**ZNF544 (Zinc finger protein 544) in Homo sapiens**

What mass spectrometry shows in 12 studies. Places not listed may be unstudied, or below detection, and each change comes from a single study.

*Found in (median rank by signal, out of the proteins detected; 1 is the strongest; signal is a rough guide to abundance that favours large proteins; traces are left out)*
- HT-29 cells | no. 5000 of 7500 (1 study)
- HEK293 cells | no. 5800 of 9000 (2 studies, 4600 to 7000)
- MDA-MB-468 cells | no. 6900 of 11000 (1 study)
- HCT116 cells | no. 6900 of 11000 (1 study)

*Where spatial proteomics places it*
- nucleus | NCI-H1975 cells

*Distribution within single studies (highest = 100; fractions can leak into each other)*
- HCC1937 cells 100, HCC70 cells 87, HCC1569 cells 74, HCC1187 cells 74, down to SK-BR-3 cells 47
- RKO cells 100, induced pluripotent stem cells 4, HT-29 cells 2
- NALL-1 cells 100, COG-LL-394h cells 92, P12-ICHIKAWA cells 86, Kasumi-9 cells 83, down to Jurkat cells 24

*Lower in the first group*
- embryoid bodies vs iPSCs, in embryoid bodies differentiated from human hi12 iPSCs vs human hi12 induced pluripotent stem cells: 1.8-fold (n=3)
- gefitinib-resistant HCC827/GR vs parental HCC827, in human HCC827 lung adenocarcinoma cells: 7.5-fold (n=3)
- CB039 (24 h) vs DMSO, in human HCT-116 colon cancer cells: 8-fold (n=4)
- CB093 (24 h) vs DMSO, in human HCT-116 colon cancer cells: 5.4-fold (n=4)
- PHD2 and GSTP1 double knockout vs control, in human HT29 colorectal cancer cells: 1.8-fold (n=3)
- induced hepatocytes vs iPSCs, both control, in induced hepatocytes differentiated from human iPSCs in culture vs human induced pluripotent stem cells: quantified only in iPSC control (n=5)
- day 17 of differentiation vs day 0, in human induced pluripotent stem cells differentiated into keratinocytes in culture: quantified only in Day 0 (n=5)
- acidic pH 6.4 vs pH 7.4, both in hypoxia, in human SW1222 colorectal cancer cells: 1.5-fold (n=3)

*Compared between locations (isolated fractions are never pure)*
- RKO cells vs iPSCs, in Homo sapiens: 23-fold higher (n=3)